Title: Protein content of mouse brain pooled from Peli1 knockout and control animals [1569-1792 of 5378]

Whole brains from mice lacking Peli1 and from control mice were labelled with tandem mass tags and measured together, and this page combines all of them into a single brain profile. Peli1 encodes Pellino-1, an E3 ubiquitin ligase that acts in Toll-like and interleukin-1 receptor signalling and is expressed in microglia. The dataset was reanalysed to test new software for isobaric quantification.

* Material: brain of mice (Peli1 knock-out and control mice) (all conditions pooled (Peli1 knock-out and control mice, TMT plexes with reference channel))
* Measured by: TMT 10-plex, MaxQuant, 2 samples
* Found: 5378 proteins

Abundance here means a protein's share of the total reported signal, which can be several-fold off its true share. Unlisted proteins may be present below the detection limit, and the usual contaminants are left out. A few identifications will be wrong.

Praf2: 55 ppm; Gart: 55 ppm; Camk1d: 55 ppm; Actr10: 55 ppm; Aldh4a1: 55 ppm; Vps45: 55 ppm; Appl1: 55 ppm; Ptbp2: 55 ppm; Lrpap1: 55 ppm; Mcts1: 55 ppm; Nol3: 55 ppm; Srpk2: 55 ppm; Fn3krp: 55 ppm; Anxa11: 55 ppm; Exoc4: 55 ppm; Slc1a4: 55 ppm; Mpi: 55 ppm; Mat2b: 55 ppm; Uggt1: 55 ppm; Agap3: 54 ppm; Vps51: 54 ppm; Hip1r: 54 ppm; Farsa: 54 ppm; Tra2b: 54 ppm; Nptxr: 54 ppm; Cbx3: 54 ppm.
Pdcd6: 54 ppm; Gpc1: 54 ppm; Plcxd3: 54 ppm; Gaa: 54 ppm; Lgi3: 54 ppm; Copg2: 54 ppm; Uba6: 53 ppm; Hint2: 53 ppm; Acot2: 53 ppm; Pck2: 53 ppm; Eif2s2: 53 ppm; Sipa1l1: 53 ppm; Coro7: 53 ppm; Scn3a: 53 ppm; Usp15: 53 ppm; Etf1: 53 ppm; Ppt1: 53 ppm; Ap1s1: 53 ppm; Rheb: 53 ppm; Ptpra: 53 ppm; Sec14l2: 52 ppm; Ruvbl2: 52 ppm; Arcn1: 52 ppm; Pnpo: 52 ppm; Capns1: 52 ppm; Actr1a: 52 ppm.
Exoc3: 52 ppm; Gpx1: 52 ppm; Setd7: 52 ppm; Ak5: 52 ppm; Wasf3: 52 ppm; Zfyve1: 52 ppm; Nedd4l: 52 ppm; Scamp5: 52 ppm; Sh3glb1: 51 ppm; Bzw1: 51 ppm; Pcyt2: 51 ppm; Snx2: 51 ppm; Stk32c: 51 ppm; Sorbs1: 51 ppm; Diaph2: 51 ppm; Syn3: 51 ppm; Stk38l: 51 ppm; Mtnd4: 51 ppm; Srm: 51 ppm; Cadps2: 51 ppm; Safb: 51 ppm; Ddc: 51 ppm; Tnpo2: 51 ppm; Pmm1: 51 ppm; Comt: 51 ppm; Ppp2r5a: 51 ppm.
Hmgcl: 51 ppm; Acot11: 51 ppm; Ppfia2: 51 ppm; Sparcl1: 50 ppm; Dtd1: 50 ppm; Trim9: 50 ppm; Anxa3: 50 ppm; Micos13: 50 ppm; Cyth2: 50 ppm; Mrpl1: 50 ppm; Eif3d: 50 ppm; Tuba8: 50 ppm; Lactb: 50 ppm; Ndufs6: 50 ppm; Osbpl8: 50 ppm; Tmx2: 50 ppm; Lrrc8a: 50 ppm; Atxn10: 49 ppm; Dbt: 49 ppm; Pdk2: 49 ppm; Nutf2: 49 ppm; Hdgf: 49 ppm; Tecpr1: 49 ppm; Sar1b: 49 ppm; Adcy9: 49 ppm; Cav1/Cav3: 49 ppm.
Ocrl: 49 ppm; Adgrl1: 49 ppm; Nif3l1: 49 ppm; Alad: 49 ppm; Fhl1: 49 ppm; Tmem30a: 49 ppm; Igkc: 49 ppm; Armc1: 49 ppm; Exoc1: 48 ppm; Ndufa3: 48 ppm; Acyp1: 48 ppm; Acaa1a/Acaa1b: 48 ppm; Prex1: 48 ppm; Ptk2: 48 ppm; Ktn1: 48 ppm; Lars1: 48 ppm; Coq9: 48 ppm; Acadm: 48 ppm; Tmx3: 48 ppm; Khdrbs1: 48 ppm; Ces1c: 48 ppm; Ptma: 48 ppm; Nmral1: 48 ppm; Adgrl3: 47 ppm; M6pr: 47 ppm; Sf3b3: 47 ppm.
Necab2: 47 ppm; Naca: 47 ppm; Eef1d: 47 ppm; Vps50: 47 ppm; Vps26a: 47 ppm; Gng4: 47 ppm; Dlgap4: 47 ppm; Macroh2a2: 47 ppm; Syt2: 47 ppm; Slc7a8: 47 ppm; Psme1: 47 ppm; Ermn: 47 ppm; Rab4b: 47 ppm; Snx5: 47 ppm; Hsdl1: 46 ppm; Apex1: 46 ppm; Slc6a15: 46 ppm; Ehd2: 46 ppm; Cdk18: 46 ppm; Isyna1: 46 ppm; Tsfm: 46 ppm; Nedd8: 46 ppm; Begain: 46 ppm; Snrpd2: 46 ppm; Akr7a2: 46 ppm; Tmed9: 46 ppm.
Cacng3: 46 ppm; Pnp: 46 ppm; Gpr37l1: 46 ppm; Mecr: 46 ppm; Abhd16a: 46 ppm; Gsto1: 46 ppm; Arhgap32: 46 ppm; Eif4a3: 46 ppm; Caprin1: 46 ppm; Exoc8: 46 ppm; Exoc7: 46 ppm; Top2b: 46 ppm; Eif4g3: 46 ppm; Gnpda1: 46 ppm; Rabep1: 45 ppm; Cdipt: 45 ppm; Pgam5: 45 ppm; Snrpb2: 45 ppm; Bcr: 45 ppm; Snrpd3: 45 ppm; Uchl3/Uchl4: 45 ppm; Vps53: 45 ppm; Gss: 45 ppm; Bcap31: 45 ppm; Rdh14: 45 ppm; Timm13: 45 ppm.
Rps20: 45 ppm; Nadk2: 45 ppm; Map2k2: 45 ppm; Cd82: 45 ppm; Crkl: 45 ppm; Eif3j1/Eif3j2: 45 ppm; Stxbp5: 45 ppm; Arl8b: 44 ppm; Pdpk1: 44 ppm; Ociad1: 44 ppm; Rbm14: 44 ppm; Selenbp1/Selenbp2: 44 ppm; Slc4a1: 44 ppm; Agfg1: 44 ppm; Suclg2: 44 ppm; Ddx6: 44 ppm; Mark2: 44 ppm; Cops7a: 44 ppm; Slc44a2: 44 ppm; Aimp1: 44 ppm; Ruvbl1: 44 ppm; Stoml2: 44 ppm; Usp46: 44 ppm; Chp1: 44 ppm; Hnrnph2: 44 ppm; Hnrnpf: 44 ppm.
Rab27b: 44 ppm; Pef1: 44 ppm; Pfdn5: 44 ppm; Cpne1: 44 ppm; Tfrc: 44 ppm; Epha4: 44 ppm; Acap2: 44 ppm; Calu: 44 ppm; S100a1: 43 ppm; Tomm34: 43 ppm; Tmpo: 43 ppm; Rab39b: 43 ppm; Ube2d3: 43 ppm; Cd9: 43 ppm; Spag9: 43 ppm; Plppr4: 43 ppm.